Gallus gallus RANBP1 (RanBD1 domain-containing protein)

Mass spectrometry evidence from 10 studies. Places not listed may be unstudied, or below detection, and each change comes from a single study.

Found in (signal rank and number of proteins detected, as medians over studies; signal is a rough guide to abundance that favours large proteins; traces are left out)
* chondrogenic micromass culture: rank 320 of 5900 (1 study)
* DT40 cells: rank 380 of 5100 (2 studies, 350 to 410)
* embryonic fibroblasts: rank 320 of 2300 (1 study)
* brain: rank 750 of 6300 (1 study)
* skeletal muscle: rank 460 of 1000 (1 study)
* liver: rank 980 of 3300 (2 studies, 560 to 1400)
* bursa of Fabricius (Gallus gallus with Reticuloendotheliosis virus): rank 2600 of 5600 (1 study)

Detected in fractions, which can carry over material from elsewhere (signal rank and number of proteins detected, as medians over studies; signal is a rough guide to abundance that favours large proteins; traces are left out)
* DT40 cells, chromatin: rank 1600 of 5700 (1 study)

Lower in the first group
* chondrogenic micromass cultures from chicken embryonic limb bud chondroprogenitor cells; day 15 vs day 1 of chondrogenic culture: 2.5x (n=3)
* chondrogenic micromass cultures from chicken embryonic limb bud chondroprogenitor cells; day 6 vs day 1 of chondrogenic culture: 4.2x (n=3)

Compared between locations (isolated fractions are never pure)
* Gallus gallus embryo cells; migrasomes (collagen) vs cell body: 1.5x lower (n=3)
* Gallus gallus embryo cells; migrasomes (trypsin) vs cell body: 1.6x lower (n=2)

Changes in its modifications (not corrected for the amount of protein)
* T57+S58 phosphorylation (A0A3Q2TU27): chicken embryos (blastoderm); cold storage at 16 °C for 1 day vs fresh: 2.7x lower (n=3)
* T57+S58 phosphorylation (A0A3Q2TU27): chicken embryos (blastoderm); diapause (cold storage at 16 °C for about a week) vs fresh: 3.2x lower (n=3)
* T57+S58 phosphorylation (A0A3Q2TU27): chicken embryos (blastoderm); 4 h incubation at 37.8 °C vs diapause: 1.7x higher (n=3)